# KIAA1217 Sickle tail protein homolog, Homo sapiens (entries 1 to 207 of 622)

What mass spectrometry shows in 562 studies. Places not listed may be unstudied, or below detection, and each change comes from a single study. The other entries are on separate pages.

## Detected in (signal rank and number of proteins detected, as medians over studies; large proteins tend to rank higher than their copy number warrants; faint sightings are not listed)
• NCI-H929 cells [no. 190 of 8500 (1 study)]
• tumor [no. 260 of 6200 (1 study)]
• DAOY cells [no. 470 of 7000 (1 study)]
• tumor interstitial fluid [no. 300 of 2200 (1 study)]
• iPSC-derived retinal pigment epithelium [no. 570 of 7600 (1 study)]
• prefrontal cortex [no. 610 of 8500 (1 study)]
• nasal mucosa [no. 420 of 4000 (1 study)]
• BeWo b30 cells [no. 440 of 4000 (1 study)]
• kidney tubulointerstitium [no. 600 of 6800 (1 study)]
• Caco-2 cells (Homo sapiens with Severe acute respiratory syndrome coronavirus 2) [no. 550 of 5200 (3 studies, 540 to 570)]
• naive pluripotent stem cells [no. 500 of 4300 (1 study)]
• honeycomb cyst airway [no. 460 of 3500 (1 study)]
• ACH-3P cells [no. 410 of 2600 (1 study)]
• urothelial cells (Homo sapiens with BK polyomavirus) [no. 740 of 7500 (1 study)]
• urothelial cells [no. 750 of 7500 (1 study)]
• Caco-2 cells [no. 690 of 6000 (4 studies, 570 to 800)]
• skin tumor [no. 720 of 6500 (1 study)]
• KM12L4a cells [no. 710 of 5600 (1 study)]
• KM12C cells [no. 860 of 6800 (1 study)]
• renal proximal tubular epithelial cells [no. 910 of 7500 (1 study)]
• kidney tubules [no. 750 of 5000 (1 study)]
• kidney cortex [no. 850 of 6200 (1 study)]
• EBC-1 cells [no. 910 of 7100 (1 study)]
• renal proximal tubular epithelial cells (Homo sapiens with BK polyomavirus) [no. 960 of 7500 (1 study)]
• esophageal epithelium [no. 560 of 2500 (1 study)]
• anterior lens capsule [no. 870 of 5500 (1 study)]
• liver spheroids [no. 950 of 5900 (1 study)]
• pancreatic tumor [no. 1100 of 7600 (3 studies, 700 to 1100)]
• luminal progenitor cells [no. 960 of 5800 (1 study)]
• N/TERT-1 keratinocytes [no. 1100 of 6900 (1 study)]
• Calu-3 cells (Homo sapiens with Severe acute respiratory syndrome coronavirus 2) [no. 1100 of 7400 (3 studies, 940 to 3300)]
• MDA-MB-468 cells [no. 1000 of 6200 (4 studies, 890 to 1800)]
• HFFF2 cells [no. 1100 of 6700 (1 study)]
• ovarian tumor [no. 1100 of 7300 (3 studies, 780 to 1200)]
• kidney tubular epithelial cells [no. 1300 of 9200 (1 study)]
• HFFF2 cells (Homo sapiens with Human betaherpesvirus 5) [no. 1100 of 6800 (1 study)]
• fibroblasts (Homo sapiens with Murine respirovirus) [no. 1200 of 7300 (1 study)]
• urothelial tumoroids [no. 870 of 3800 (1 study)]
• KM12SM cells [no. 1200 of 6700 (1 study)]
• mammary xenograft tumor (Homo sapiens with Mus musculus) [no. 1300 of 8100 (1 study)]
• nasal epithelium ALI culture (Homo sapiens with Severe acute respiratory syndrome coronavirus 2) [no. 970 of 4300 (1 study)]
• nasal epithelium ALI culture [no. 970 of 4300 (1 study)]
• entorhinal cortex [no. 1000 of 4800 (1 study)]
• pancreatic neuroendocrine neoplasm [no. 1300 of 7000 (1 study)]
• neural retina [no. 430 of 810 (1 study)]
• ovarian carcinoma [no. 1000 of 4400 (1 study)]
• perirhinal cortex [no. 1100 of 4900 (1 study)]
• bone marrow plasma cells [no. 1100 of 4400 (2 studies, 660 to 1500)]
• retinal pigment epithelium [no. 1400 of 7100 (1 study)]
• KURAMOCHI cells [no. 1200 of 5100 (1 study)]
• small airway [no. 870 of 2600 (1 study)]
• cultured breast cell line [no. 1400 of 6900 (1 study)]
• LM2 cells [no. 1500 of 7400 (1 study)]
• enteroids [no. 1400 of 6300 (1 study)]
• colorectal cancer organoids [no. 1400 of 6300 (2 studies, 800 to 2000)]
• MCF7 and T47D cells [no. 1500 of 7400 (1 study)]
• motor cortex [no. 990 of 3000 (1 study)]
• BT-20 cells [no. 1400 of 6000 (2 studies, 460 to 2300)]
• KM12 cells [no. 1300 of 5500 (2 studies, 1200 to 1400)]
• pancreatic stroma [no. 810 of 2000 (1 study)]
• endometrial organoids [no. 600 of 1100 (1 study)]
• bronchial epithelial cells [no. 1200 of 4600 (2 studies, 830 to 1700)]
• JJN-3 cells [no. 1700 of 8400 (1 study)]
• synovial membrane [no. 1600 of 7000 (1 study)]
• U-87 MG cells [no. 1700 of 7900 (2 studies, 1500 to 1900)]
• LS180 cells [no. 2000 of 11000 (1 study)]
• kidney [no. 1200 of 3900 (5 studies, 1100 to 1600)]
• white matter [no. 1600 of 6900 (1 study)]
• giant cell tumor of bone cells [no. 1600 of 7000 (1 study)]
• thyroid gland [no. 1200 of 4100 (2 studies, 1100 to 1400)]
• osteoblasts [no. 1600 of 7100 (1 study)]
• IMR-32 cells [no. 1100 of 3200 (1 study)]
• Ishikawa cells [no. 1400 of 5400 (2 studies, 1000 to 1800)]
• pancreatic islets [no. 1300 of 4700 (3 studies, 1300 to 4800)]
• pancreatic tumor stroma [no. 880 of 1900 (1 study)]
• RC-K8 cells [no. 1800 of 7800 (1 study)]
• ARPE-19 cells [no. 1600 of 6600 (2 studies, 520 to 2800)]
• exocrine pancreas parenchyma [no. 1600 of 5900 (1 study)]
• craniopharyngioma [no. 1200 of 3600 (1 study)]
• epithelium overlying fibroblastic foci [no. 1000 of 2500 (1 study)]
• adrenal gland [no. 1700 of 6900 (2 studies, 1600 to 1800)]
• HFFF-TERT fibroblasts [no. 1700 of 6900 (2 studies, 960 to 2400)]
• trophoblast stem cells [no. 1500 of 5200 (2 studies, 460 to 2500)]
• 1321N1 cells [no. 2100 of 11000 (1 study)]
• MO3.13 cells [no. 830 of 1600 (1 study)]
• intestinal organoid monolayers (Homo sapiens with microbial community) [no. 1600 of 6300 (1 study)]
• hippocampus [no. 1300 of 4200 (3 studies, 950 to 1600)]
• embryoid bodies [no. 1800 of 7200 (1 study)]
• patient-derived tumoroids [no. 1700 of 6600 (1 study)]
• testis [no. 1600 of 5700 (1 study)]
• VL-17A cells [no. 1700 of 6100 (1 study)]
• MFM223 and MDA-MB-231 cells [no. 1800 of 6900 (1 study)]
• esophagus [no. 1500 of 4600 (4 studies, 720 to 2100)]
• CA1 region of hippocampus [no. 1600 of 5300 (1 study)]
• thyroid [no. 950 of 1900 (1 study)]
• glioma stem cells [no. 1800 of 7000 (3 studies, 1600 to 2600)]
• AsPC-1 cells [no. 1800 of 6700 (1 study)]
• D283 Med cells [no. 2100 of 9600 (1 study)]
• breast tumor [no. 1500 of 4600 (5 studies, 1200 to 1900)]
• LP-1 cells [no. 2000 of 8100 (1 study)]
• LNCaP AI cells [no. 1800 of 6700 (1 study)]
• breast [no. 1800 of 6600 (2 studies, 1500 to 2100)]
• astrocytes [no. 1700 of 5600 (1 study)]
• mesenchymal stem cells [no. 1800 of 6900 (2 studies, 940 to 2800)]
• astrocytes (Homo sapiens with Severe acute respiratory syndrome coronavirus 2) [no. 1700 of 5600 (1 study)]
• Ewing sarcoma xenograft tumors (Homo sapiens with Mus musculus) [no. 1700 of 5600 (1 study)]
• Huh7 cells (Homo sapiens with SARS coronavirus) [no. 1800 of 6500 (1 study)]
• HFFF-TERT fibroblasts (Homo sapiens with Vaccinia virus) [no. 1900 of 6900 (2 studies, 1100 to 2700)]
• BT-474 cells [no. 1700 of 5800 (4 studies, 1100 to 2700)]
• SW1990 cells [no. 1900 of 7000 (1 study)]
• BT-549 cells [no. 1900 of 7000 (3 studies, 1300 to 2200)]
• low-grade serous ovarian carcinoma cell lines [no. 1700 of 5500 (1 study)]
• 1BR3-hTERT cells [no. 2000 of 7400 (1 study)]
• colon goblet cells [no. 1900 of 6800 (1 study)]
• astrocytes (Homo sapiens with Human immunodeficiency virus 1 with Severe acute respiratory syndrome coronavirus 2) [no. 1700 of 5600 (1 study)]
• metastatic pancreatic ductal adenocarcinoma tumor [no. 2000 of 7000 (1 study)]
• MCF7 cells [no. 1900 of 6600 (11 studies, middle half 1500 to 2800)]
• SU.86.86 cells [no. 2100 of 7900 (1 study)]
• fibroblastic foci [no. 1200 of 2700 (1 study)]
• gastric cancer cell lines [no. 2000 of 7500 (1 study)]
• SK-BR-3 cells [no. 1800 of 5700 (2 studies, 1700 to 1900)]
• MCF10A cells [no. 2000 of 7200 (5 studies, 1700 to 2300)]
• bronchial epithelial cells (Homo sapiens with Severe acute respiratory syndrome coronavirus 2) [no. 1800 of 5400 (1 study)]
• kidney organoids [no. 1500 of 3800 (2 studies, 370 to 2600)]
• cerebral cortex [no. 1600 of 4600 (4 studies, 1100 to 1900)]
• intestinal epithelial cell monolayers [no. 1800 of 5500 (1 study)]
• NCI-H660 cells [no. 2400 of 9500 (1 study)]
• subcutaneous adipose tissue [no. 1700 of 4800 (2 studies, 1600 to 1900)]
• prostate cancer organoids [no. 2100 of 7100 (1 study)]
• colorectal adenoma [no. 1800 of 5200 (2 studies)]
• bronchial epithelial cells (Homo sapiens with Severe acute respiratory syndrome-related coronavirus) [no. 1800 of 5400 (1 study)]
• cancer cell lines [no. 2100 of 6600 (1 study)]
• iPSC-derived astrocytes (Homo sapiens with JC polyomavirus) [no. 2200 of 7600 (1 study)]
• NCI-H1568 cells [no. 2100 of 7200 (1 study)]
• stem cell-derived cardiomyocyte aggregates [no. 1600 of 4000 (1 study)]
• TT cells [no. 2300 of 8100 (1 study)]
• Calu-3 cells [no. 2200 of 7400 (2 studies, 1100 to 3300)]
• Hs 578T cells [no. 1900 of 5600 (2 studies, 930 to 3000)]
• pancreatic tumor epithelium [no. 1500 of 3200 (1 study)]
• HT-29 cells [no. 2400 of 8300 (4 studies, 1700 to 3200)]
• pancreas [no. 2100 of 6200 (3 studies, 1400 to 2600)]
• bone marrow mesenchymal stromal cells [no. 2000 of 5800 (1 study)]
• keratinocytes [no. 1700 of 4200 (3 studies, 1000 to 2900)]
• LS1034 cells [no. 2300 of 7900 (1 study)]
• Huh7 cells (Homo sapiens with MERS coronavirus) [no. 2200 of 6900 (1 study)]
• pancreatic duct-like organoids [no. 1900 of 5200 (2 studies, 1500 to 2300)]
• T47D cells [no. 2000 of 5700 (4 studies, 1200 to 3700)]
• HaCaT cells [no. 2300 of 7100 (4 studies, 1400 to 2500)]
• HaCaT cells (Homo sapiens with Human alphaherpesvirus 1) [no. 2000 of 5800 (1 study)]
• meninges [no. 1500 of 3100 (1 study)]
• NCI-H838 cells [no. 1500 of 3100 (1 study)]
• colorectal tumor [no. 2100 of 6100 (3 studies, 2100 to 2800)]
• temporal lobe [no. 1700 of 3800 (1 study)]
• NCI-H1975 cells [no. 1500 of 3000 (1 study)]
• Purkinje cells [no. 1600 of 3400 (1 study)]
• dental pulp stem cells [no. 1800 of 4400 (1 study)]
• iPSC-derived astrocytes [no. 2300 of 6800 (4 studies, 1600 to 3600)]
• ERα-CALUX cells [no. 1900 of 4700 (1 study)]
• midbrain organoids [no. 2200 of 6300 (1 study)]
• VCaP cells [no. 2200 of 6300 (2 studies, 1900 to 2500)]
• occipital cortex [no. 1700 of 3800 (1 study)]
• iPSC-derived myoblasts [no. 2200 of 5700 (1 study)]
• epidermis [no. 1400 of 2400 (2 studies, 1300 to 1500)]
• urothelial tumor cells [no. 1800 of 3700 (1 study)]
• GSC456 glioblastoma stem cells [no. 2400 of 7000 (1 study)]
• heart left ventricle [no. 2400 of 6800 (2 studies, 2300 to 2400)]
• trophectoderm-like cells [no. 2700 of 8600 (1 study)]
• sensorimotor cortex [no. 1700 of 3200 (1 study)]
• organotypic epidermis [no. 2400 of 6700 (1 study)]
• A549-ACE2 cells (Homo sapiens with Severe acute respiratory syndrome-related coronavirus) [no. 2000 of 4800 (1 study)]
• middle temporal gyrus [no. 1700 of 3200 (1 study)]
• osteosarcoma cells [no. 2500 of 7100 (1 study)]
• MD55A3 cells [no. 2600 of 7700 (1 study)]
• gingival fibroblasts (Homo sapiens with Human alphaherpesvirus 1) [no. 2100 of 5200 (1 study)]
• MDA-MB-231 cells [no. 2300 of 6000 (16 studies, middle half 1200 to 2800)]
• hippocampal graft (Homo sapiens with Mus musculus) [no. 2600 of 7600 (1 study)]
• colon [no. 2000 of 4400 (5 studies, 1100 to 3000)]
• placenta barrier model [no. 2500 of 7000 (1 study)]
• embryonic stem cells [no. 2600 of 7200 (5 studies, 880 to 4200)]
• amnion [no. 1400 of 2100 (1 study)]
• temporal cortex [no. 2100 of 4800 (2 studies, 1900 to 2300)]
• frontal cortex [no. 2200 of 5300 (2 studies, 1800 to 2600)]
• oral squamous cell carcinoma [no. 2100 of 4600 (1 study)]
• HPAC cells [no. 2400 of 6100 (1 study)]
• OPM-2 cells [no. 2800 of 8100 (1 study)]
• premotor cortex [no. 1900 of 3700 (1 study)]
• U2OS cells [no. 2500 of 6700 (11 studies, middle half 2100 to 2800)]
• JeKo-1 cells [no. 2300 of 5500 (1 study)]
• SK-MEL-239 cells [no. 2100 of 4700 (1 study)]
• OECM-1 cells [no. 2600 of 6700 (1 study)]
• SD-1 cells [no. 2400 of 5700 (1 study)]
• lung tumor [no. 2400 of 5700 (4 studies, 1700 to 3300)]
• endometrium [no. 2000 of 4000 (1 study)]
• cultured cancer cells [no. 2900 of 8300 (1 study)]
• hepatocytes [no. 2000 of 4100 (5 studies, 1000 to 2600)]
• valve interstitial cells [no. 2700 of 7600 (1 study)]
• transplanted colon organoids [no. 2200 of 4700 (1 study)]
• HBEC3-KT cells [no. 2100 of 4600 (1 study)]
• ovarian clear cell carcinoma cells [no. 2500 of 6100 (1 study)]
• fibroblasts [no. 2700 of 7300 (3 studies, 1200 to 4300)]
• pancreatic cancer cell lines [no. 1900 of 3500 (1 study)]
• HepG2 cells [no. 2800 of 7700 (13 studies, middle half 2600 to 3500)]
• skin [no. 2100 of 4200 (6 studies, 880 to 2800)]
• EGI-1 cells [no. 2400 of 5800 (1 study)]
• parietal cortex [no. 1900 of 3700 (1 study)]
• SET-2 cells [no. 2500 of 5900 (1 study)]
• colon organoids [no. 1900 of 3300 (3 studies, 1400 to 1900)]